dusp22b (Dual specificity protein phosphatase 22-B) in Danio rerio [Q566R7]

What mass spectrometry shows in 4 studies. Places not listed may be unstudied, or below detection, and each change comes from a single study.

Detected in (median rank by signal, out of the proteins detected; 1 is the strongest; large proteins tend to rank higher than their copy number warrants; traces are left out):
  sperm: rank 980 of 4700 (1 study)
  testis: rank 680 of 1100 (1 study)
  ventricle: rank 1500 of 5000 (1 study)
  atrium: rank 2000 of 5300 (1 study)
  PAC2 cells: rank 2700 of 6400 (1 study)